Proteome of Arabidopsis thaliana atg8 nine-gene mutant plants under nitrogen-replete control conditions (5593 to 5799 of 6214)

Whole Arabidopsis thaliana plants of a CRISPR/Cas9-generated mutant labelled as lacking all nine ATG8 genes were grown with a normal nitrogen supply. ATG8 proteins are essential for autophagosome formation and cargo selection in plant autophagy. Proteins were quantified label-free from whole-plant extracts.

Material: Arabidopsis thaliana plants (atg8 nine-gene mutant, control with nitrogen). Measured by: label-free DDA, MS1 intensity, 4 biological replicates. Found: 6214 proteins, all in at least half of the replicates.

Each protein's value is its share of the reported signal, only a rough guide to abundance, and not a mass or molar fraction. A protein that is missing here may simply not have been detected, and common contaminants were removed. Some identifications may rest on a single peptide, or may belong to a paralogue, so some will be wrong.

| rank | gene name | description | amount (ppm) | seen in |
| --- | --- | --- | --- | --- |
| 5593 | GAT1_2.1 | Putative glutamine amidotransferase GAT1_2.1 | 0.59 | 4/4 |
| 5594 | At3g04760 | Pentatricopeptide repeat-containing protein At3g04760, chloroplastic | 0.58 | 4/4 |
| 5595 | GASA7 | Gibberellin-regulated protein 7 | 0.58 | 4/4 |
| 5596 | OPT4 | Oligopeptide transporter 4 | 0.58 | 4/4 |
| 5597 | CKL1 | Casein kinase 1-like protein 1 | 0.58 | 4/4 |
| 5598 | At1g72820 | Solute carrier family 25 member 44 | 0.58 | 4/4 |
| 5599 | PABN2 | Polyadenylate-binding protein 2 | 0.58 | 3/4 |
| 5600 | atpI | ATP synthase subunit a, chloroplastic | 0.57 | 4/4 |
| 5601 | At1g02890 | AAA+ ATPase domain-containing protein | 0.57 | 2/4 |
| 5602 | GFAT1 | Glutamine--fructose-6-phosphate aminotransferase [isomerizing] 1 | 0.57 | 4/4 |
| 5603 | OMA1 | Mitochondrial metalloendopeptidase OMA1 | 0.57 | 3/4 |
| 5604 | At3g26240 | Cysteine/Histidine-rich C1 domain family protein | 0.57 | 4/4 |
| 5605 | At5g65860 | Protein arginine N-methyltransferase 2 | 0.57 | 4/4 |
| 5606 | CML10 | Calmodulin-like protein 10 | 0.57 | 4/4 |
| 5607 | DGAT2 | Diacylglycerol O-acyltransferase 2 | 0.56 | 4/4 |
| 5608 | FTSH9 | ATP-dependent zinc metalloprotease FTSH 9, chloroplastic | 0.56 | 4/4 |
| 5609 | SBT3.13 | Subtilisin-like protease SBT3.13 | 0.56 | 4/4 |
| 5610 | CSLB4 | Cellulose synthase-like protein B4 | 0.56 | 3/4 |
| 5611 | APEM9 | Protein APEM9 | 0.56 | 4/4 |
| 5612 | At3g09210 | plastid transcriptionally active 13 | 0.56 | 4/4 |
| 5613 | At2g28430 | At2g28430/T1B3.5 | 0.56 | 4/4 |
| 5614 | DSS1(V) | Protein DSS1 HOMOLOG ON CHROMOSOME V | 0.56 | 2/4 |
| 5615 | At4g08280 | Glutaredoxin-like protein | 0.56 | 4/4 |
| 5616 | SNL1 | Paired amphipathic helix protein Sin3-like 1 | 0.55 | 3/4 |
| 5617 | RDL2 | Probable cysteine protease RDL2 | 0.55 | 4/4 |
| 5618 | At4g07390 | Mannose-P-dolichol utilization defect 1 protein homolog 2 | 0.55 | 4/4 |
| 5619 | At2g47010 | Calcium/calcium/calmodulin-dependent Serine/Threonine-kinase | 0.55 | 2/4 |
| 5620 | LRX3 | Leucine-rich repeat extensin-like protein 3 | 0.55 | 4/4 |
| 5621 | UBA2B | UBP1-associated protein 2B | 0.54 | 4/4 |
| 5622 | UEV1B | Ubiquitin-conjugating enzyme E2 variant 1B | 0.54 | 3/4 |
| 5623 | ACR4 | ACT domain-containing protein ACR4 | 0.54 | 3/4 |
| 5624 | At2g18400 | Putative ribosomal protein L6 | 0.54 | 2/4 |
| 5625 | ARP9 | Actin-related protein 9 | 0.54 | 4/4 |
| 5626 | UGT85A5 | UDP-glycosyltransferase 85A5 | 0.54 | 4/4 |
| 5627 | At5g23510 | Uncharacterized protein | 0.54 | 4/4 |
| 5628 | TIM22-1 | Mitochondrial import inner membrane translocase subunit TIM22-1 | 0.53 | 3/4 |
| 5629 | UBP8 | Ubiquitin carboxyl-terminal hydrolase 8 | 0.53 | 4/4 |
| 5630 | SWO1 | Protein SWOLLEN 1 | 0.53 | 4/4 |
| 5631 | HSR4 | Protein HYPER-SENSITIVITY-RELATED 4 | 0.53 | 4/4 |
| 5632 | SS2 | Starch synthase 2, chloroplastic/amyloplastic | 0.53 | 4/4 |
| 5633 | AUG4 | AUGMIN subunit 4 | 0.53 | 4/4 |
| 5634 | AGD8 | Probable ADP-ribosylation factor GTPase-activating protein AGD8 | 0.53 | 2/4 |
| 5635 | At4g32130 | ER membrane protein complex subunit 7 homolog | 0.53 | 4/4 |
| 5636 | At5g09390 | OCRE domain-containing protein | 0.53 | 4/4 |
| 5637 | EMB2261 | Pentatricopeptide repeat-containing protein At3g49170, chloroplastic | 0.52 | 4/4 |
| 5638 | At4g19720 | Glycosyl hydrolase family protein with chitinase insertion domain | 0.52 | 3/4 |
| 5639 | PFK3 | ATP-dependent 6-phosphofructokinase 3 | 0.52 | 4/4 |
| 5640 | B'ALPHA | Serine/threonine protein phosphatase 2A 57 kDa regulatory subunit B' alpha isoform | 0.52 | 4/4 |
| 5641 | AGM2 | Arabinogalactan O-methyltransferase 2 | 0.52 | 3/4 |
| 5642 | ATG1A | Serine/threonine-protein kinase ATG1a | 0.52 | 3/4 |
| 5643 | AHL1 | AT-hook motif nuclear-localized protein 1 | 0.52 | 3/4 |
| 5644 | DAR1 | Protein DA1-related 1 | 0.52 | 4/4 |
| 5645 | At4g28703 | (thale cress) hypothetical protein | 0.51 | 4/4 |
| 5646 | FPP6 | Filament-like plant protein 6 | 0.51 | 4/4 |
| 5647 | At5g18200 | ADP-glucose phosphorylase | 0.51 | 4/4 |
| 5648 | At1g52740 | Probable histone H2A variant 3 | 0.51 | 4/4 |
| 5649 | ALY1 | THO complex subunit 4A | 0.51 | 3/4 |
| 5650 | At5g49930 | embryo defective 1441 | 0.51 | 4/4 |
| 5651 | At5g03460 | (thale cress) hypothetical protein | 0.5 | 2/4 |
| 5652 | ABC1K8 | Protein ACTIVITY OF BC1 COMPLEX KINASE 8, chloroplastic | 0.5 | 3/4 |
| 5653 | GLP9 | Germin-like protein subfamily 1 member 8 | 0.5 | 4/4 |
| 5654 | At2g18770 | Signal recognition particle receptor subunit beta | 0.5 | 4/4 |
| 5655 | MMS19 | MMS19 nucleotide excision repair protein homolog | 0.5 | 3/4 |
| 5656 | At1g21370 | (thale cress) hypothetical protein | 0.5 | 4/4 |
| 5657 | ABCC4 | ABC transporter C family member 4 | 0.5 | 3/4 |
| 5658 | SWI3D | SWI/SNF complex subunit SWI3D | 0.5 | 4/4 |
| 5659 | At1g78860 | EP1-like glycoprotein 4 | 0.5 | 4/4 |
| 5660 | JAL44 | Jacalin-related lectin 44 | 0.5 | 3/4 |
| 5661 | ARAD1 | Probable arabinosyltransferase ARAD1 | 0.49 | 4/4 |
| 5662 | AT5G53820.1 |  | 0.49 | 4/4 |
| 5663 | At3g25510 | disease resistance protein (TIR-NBS-LRR class), putative | 0.49 | 3/4 |
| 5664 | L2HGDH | L-2-hydroxyglutarate dehydrogenase, mitochondrial | 0.49 | 4/4 |
| 5665 | AT5G02710.3 |  | 0.49 | 4/4 |
| 5666 | PUX13 | Plant UBX domain-containing protein 13 | 0.49 | 2/4 |
| 5667 | At5g51840 | RAB6-interacting golgin | 0.49 | 4/4 |
| 5668 | CPK13 | Calcium-dependent protein kinase 13 | 0.48 | 4/4 |
| 5669 | At1g29060 | Bet1-like protein At1g29060 | 0.48 | 4/4 |
| 5670 | At2g25520 | Probable sugar phosphate/phosphate translocator At2g25520 | 0.48 | 4/4 |
| 5671 | MTN2 | 5'-methylthioadenosine/S-adenosylhomocysteine nucleosidase | 0.48 | 2/4 |
| 5672 | At4g04180 | P-loop containing nucleoside triphosphate hydrolases superfamily protein | 0.48 | 4/4 |
| 5673 | At1g05220 | EXPERA domain-containing protein | 0.48 | 2/4 |
| 5674 | TCTP2 | Translationally controlled tumor protein 2 | 0.48 | 4/4 |
| 5675 | At5g53420 | CONSTANS, CO-like and TOC1 motif | 0.47 | 4/4 |
| 5676 | UGT86A1 | UDP-glycosyltransferase 86A1 | 0.47 | 2/4 |
| 5677 | At3g51050 | NEW ENHANCER of ROOT DWARFISM1 | 0.47 | 2/4 |
| 5678 | PAE7 | Pectin acetylesterase 7 | 0.47 | 2/4 |
| 5679 | At1g33600 | Leucine-rich repeat (LRR) family protein | 0.47 | 4/4 |
| 5680 | VP22-1 | Vacuolar protein sorting-associated protein 22 homolog 1 | 0.47 | 4/4 |
| 5681 | At5g18470 | Bulb-type lectin domain-containing protein | 0.47 | 4/4 |
| 5682 | At4g38225 | Glycerol kinase | 0.47 | 4/4 |
| 5683 | At2g03690 | Ubiquinone biosynthesis protein COQ4 homolog, mitochondrial | 0.47 | 3/4 |
| 5684 | NUP205 | Nuclear pore complex protein NUP205 | 0.46 | 4/4 |
| 5685 | PUB14 | U-box domain-containing protein 14 | 0.46 | 4/4 |
| 5686 | CYP79F2 | Hexahomomethionine N-hydroxylase | 0.46 | 4/4 |
| 5687 | REIL2 | Cytoplasmic 60S subunit biogenesis factor REI1 homolog 2 | 0.46 | 4/4 |
| 5688 | PHOX4 | Protein PHOX4 | 0.46 | 4/4 |
| 5689 | At1g27430 | GYF domain-containing protein | 0.46 | 4/4 |
| 5690 | At1g01440 | (thale cress) hypothetical protein | 0.46 | 4/4 |
| 5691 | TPS11 | Probable alpha,alpha-trehalose-phosphate synthase [UDP-forming] 11 | 0.46 | 2/4 |
| 5692 | SYP61 | Syntaxin-61 | 0.46 | 4/4 |
| 5693 | At1g48110 | evolutionarily conserved C-terminal region 7 | 0.45 | 4/4 |
| 5694 | At2g25730 | Zinc finger FYVE domain protein | 0.45 | 4/4 |
| 5695 | At4g15770 | At4g15770 | 0.45 | 4/4 |
| 5696 | At2g46260 | BTB/POZ domain-containing protein At2g46260 | 0.45 | 4/4 |
| 5697 | At2g47850 | Zinc finger CCCH domain-containing protein 32 | 0.45 | 4/4 |
| 5698 | At1g14300 | Protein HGH1 homolog | 0.45 | 4/4 |
| 5699 | DCL4 | Dicer-like protein 4 | 0.45 | 4/4 |
| 5700 | RFS1 | Probable galactinol--sucrose galactosyltransferase 1 | 0.45 | 2/4 |
| 5701 | PAP18 | Purple acid phosphatase 18 | 0.44 | 4/4 |
| 5702 | MSSP2 | Monosaccharide-sensing protein 2 | 0.44 | 3/4 |
| 5703 | PATROL1 | Protein unc-13 homolog | 0.44 | 4/4 |
| 5704 | AT1G14130.1 | DIOXYGENASE FOR AUXIN OXIDATION 1 | 0.44 | 4/4 |
| 5705 | RRA3 | Arabinosyltransferase RRA3 | 0.44 | 3/4 |
| 5706 | At5g11910 | Alpha/beta-Hydrolases superfamily protein | 0.44 | 3/4 |
| 5707 | GTS1 | WD repeat-containing protein GTS1 | 0.44 | 4/4 |
| 5708 | At5g45490 | Probable disease resistance protein At5g45490 | 0.43 | 4/4 |
| 5709 | IWS1 | Protein IWS1 homolog 1 | 0.43 | 4/4 |
| 5710 | VIP2 | Protein PAF1 homolog | 0.43 | 4/4 |
| 5711 | CP2 | 2-oxoglutarate and iron-dependent oxygenase domain-containing protein CP2 | 0.43 | 4/4 |
| 5712 | At2g26200 | tRNA methyltransferase 140a | 0.43 | 4/4 |
| 5713 | GLN1-4 | Glutamine synthetase cytosolic isozyme 1-4 | 0.43 | 4/4 |
| 5714 | GCS1 | Mannosyl-oligosaccharide glucosidase GCS1 | 0.43 | 4/4 |
| 5715 | STY8 | Serine/threonine-protein kinase STY8 | 0.43 | 4/4 |
| 5716 | PTEN2B | Phosphatidylinositol 3,4,5-trisphosphate 3-phosphatase and protein-tyrosine-phosphatase PTEN2B | 0.42 | 4/4 |
| 5717 | BI-1 | Bax inhibitor 1 | 0.42 | 3/4 |
| 5718 | SCPL4 | Serine carboxypeptidase-like 4 | 0.42 | 4/4 |
| 5719 | P4H1 | Prolyl 4-hydroxylase 1 | 0.42 | 4/4 |
| 5720 | At5g53180 | Polypyrimidine tract-binding protein homolog 2 | 0.42 | 4/4 |
| 5721 | TPR4 | Topless-related protein 4 | 0.42 | 4/4 |
| 5722 | RABC2A | Ras-related protein RABC2a | 0.42 | 2/4 |
| 5723 | PXMT1 | Paraxanthine methyltransferase 1 | 0.42 | 4/4 |
| 5724 | AN | C-terminal binding protein AN | 0.42 | 4/4 |
| 5725 | At2g44710 | RNA-binding (RRM/RBD/RNP motifs) family protein | 0.42 | 4/4 |
| 5726 | At4g10360 | AT4G10360 protein | 0.42 | 2/4 |
| 5727 | At1g08125 | S-adenosyl-L-methionine-dependent methyltransferases superfamily protein | 0.42 | 3/4 |
| 5728 | At3g28270 | UPF0496 protein At3g28270 | 0.42 | 4/4 |
| 5729 | At2g37680 | Glucose-induced degradation-like protein | 0.41 | 4/4 |
| 5730 | UXT3 | UDP-xylose transporter 3 | 0.41 | 4/4 |
| 5731 | DWA2 | WD repeat-containing protein DWA2 | 0.41 | 3/4 |
| 5732 | ACA4 | Calcium-transporting ATPase 4, plasma membrane-type | 0.41 | 4/4 |
| 5733 | CID10 | Polyadenylate-binding protein-interacting protein 10 | 0.4 | 4/4 |
| 5734 | NPF8.1 | Protein NRT1/ PTR FAMILY 8.1 | 0.4 | 4/4 |
| 5735 | At5g58800 | Probable NAD(P)H dehydrogenase (quinone) FQR1-like 3 | 0.4 | 4/4 |
| 5736 | TOPP1 | Serine/threonine-protein phosphatase PP1 isozyme 1 | 0.39 | 2/4 |
| 5737 | At2g45640 | Histone deacetylase complex subunit SAP18 | 0.39 | 4/4 |
| 5738 | AT4G20760.2 |  | 0.39 | 4/4 |
| 5739 | ARPC5A | Actin-related protein 2/3 complex subunit 5A | 0.39 | 4/4 |
| 5740 | At1g67590 | Remorin C-terminal domain-containing protein | 0.39 | 3/4 |
| 5741 | At3g08930 | LIMR family protein At3g08930 | 0.39 | 3/4 |
| 5742 | GCN2 | eIF-2-alpha kinase GCN2 | 0.39 | 4/4 |
| 5743 | SUC2 | Sucrose transport protein SUC2 | 0.39 | 4/4 |
| 5744 | TOR1 | Microtubule-associated protein TORTIFOLIA1 | 0.39 | 4/4 |
| 5745 | GAD5 | Glutamate decarboxylase 5 | 0.39 | 4/4 |
| 5746 | At5g02590 | Tetratricopeptide repeat (TPR)-like superfamily protein | 0.39 | 3/4 |
| 5747 | At5g27670 | Probable histone H2A.5 | 0.39 | 4/4 |
| 5748 | FKBP42 | Peptidyl-prolyl cis-trans isomerase FKBP42 | 0.39 | 4/4 |
| 5749 | RER2 | Protein RETICULATA-RELATED 2, chloroplastic | 0.39 | 4/4 |
| 5750 | WEL1 | Protein WEAK CHLOROPLAST MOVEMENT UNDER BLUE LIGHT-like 1 | 0.39 | 4/4 |
| 5751 | SKI3 | Tetratricopeptide repeat protein SKI3 | 0.38 | 4/4 |
| 5752 | UBC14 | Ubiquitin-conjugating enzyme E2 14 | 0.38 | 4/4 |
| 5753 | RAP74 | Transcription initiation factor IIF subunit alpha | 0.38 | 4/4 |
| 5754 | CDS2 | Phosphatidate cytidylyltransferase 2 | 0.38 | 3/4 |
| 5755 | At5g09270 | (thale cress) hypothetical protein | 0.38 | 4/4 |
| 5756 | At5g51880 | Fe2OG dioxygenase domain-containing protein | 0.38 | 4/4 |
| 5757 | At4g20720 | GD3B | 0.38 | 4/4 |
| 5758 | At5g45210 | Disease resistance protein (TIR-NBS-LRR class) family | 0.38 | 4/4 |
| 5759 | CRTISO | Prolycopene isomerase, chloroplastic | 0.38 | 4/4 |
| 5760 | SFP1 | Sugar transporter ERD6-like 17 | 0.38 | 2/4 |
| 5761 | At1g61690 | At1g61690 | 0.37 | 4/4 |
| 5762 | At5g44550 | CASP-like protein 1B1 | 0.37 | 3/4 |
| 5763 | AMC6 | Metacaspase-6 | 0.37 | 4/4 |
| 5764 | AT1G79070.2 |  | 0.37 | 4/4 |
| 5765 | MED27 | Mediator of RNA polymerase II transcription subunit 27 | 0.37 | 4/4 |
| 5766 | SF1 | Splicing factor-like protein 1 | 0.36 | 4/4 |
| 5767 | AT5G35690.1 | Wss1/SPRTN type repair protease B | 0.36 | 4/4 |
| 5768 | At1g04290 | (thale cress) hypothetical protein | 0.36 | 4/4 |
| 5769 | At5g59540 | 1-aminocyclopropane-1-carboxylate oxidase homolog 12 | 0.36 | 4/4 |
| 5770 | ARID3 | AT-rich interactive domain-containing protein 3 | 0.36 | 4/4 |
| 5771 | HCAR | 7-hydroxymethyl chlorophyll a reductase, chloroplastic | 0.36 | 4/4 |
| 5772 | At5g25080 | Nuclear nucleic acid-binding protein C1D | 0.36 | 4/4 |
| 5773 | At5g38840 | FHA domain-containing protein | 0.36 | 2/4 |
| 5774 | At5g16810 | Protein kinase domain-containing protein | 0.35 | 4/4 |
| 5775 | LIP1P | Lipoyl synthase, chloroplastic | 0.35 | 4/4 |
| 5776 | At4g39110 | Probable receptor-like protein kinase At4g39110 | 0.35 | 4/4 |
| 5777 | At3g12010 | C18orf8 | 0.35 | 4/4 |
| 5778 | At1g26690 | Transmembrane emp24 domain-containing protein p24delta9 | 0.35 | 4/4 |
| 5779 | At3g45220 | Serpin-Z4 | 0.35 | 4/4 |
| 5780 | At3g08910 | J domain-containing protein | 0.35 | 4/4 |
| 5781 | PDS | 15-cis-phytoene desaturase, chloroplastic/chromoplastic | 0.35 | 4/4 |
| 5782 | At3g20120 | cytochrome P450, family 705, subfamily A, polypeptide 21 | 0.35 | 4/4 |
| 5783 | RPT1B | 26S proteasome regulatory subunit 7 homolog B | 0.34 | 4/4 |
| 5784 | GHR1 | LRR receptor-like serine/threonine-protein kinase GHR1 | 0.34 | 2/4 |
| 5785 | AT5G48240.3 |  | 0.34 | 3/4 |
| 5786 | PATL5 | Patellin-5 | 0.34 | 2/4 |
| 5787 | At5g59410 | At5g59410 | 0.34 | 4/4 |
| 5788 | At3g27500 | Cysteine/Histidine-rich C1 domain family protein | 0.34 | 4/4 |
| 5789 | At5g01470 | S-adenosyl-L-methionine-dependent methyltransferases superfamily protein | 0.34 | 4/4 |
| 5790 | EDR1 | Serine/threonine-protein kinase EDR1 | 0.34 | 4/4 |
| 5791 | APT2 | Adenine phosphoribosyltransferase 2 | 0.34 | 4/4 |
| 5792 | At1g75130 | cytochrome P450, family 721, subfamily A, polypeptide 1 | 0.33 | 3/4 |
| 5793 | CYP95 | Peptidyl-prolyl cis-trans isomerase CYP95 | 0.33 | 4/4 |
| 5794 | AT1G80210.1 | BRCA1/BRCA2-containing complex 36 homolog A | 0.33 | 4/4 |
| 5795 | RBL12 | RHOMBOID-like protein 12, mitochondrial | 0.33 | 4/4 |
| 5796 | At5g39120 | Germin-like protein subfamily 1 member 15 | 0.33 | 4/4 |
| 5797 | At5g10050 | 3-oxoacyl-[acyl-carrier-protein] reductase | 0.33 | 4/4 |
| 5798 | AGD11 | Probable ADP-ribosylation factor GTPase-activating protein AGD11 | 0.33 | 4/4 |
| 5799 | TRB3 | Telomere repeat-binding factor 3 | 0.33 | 4/4 |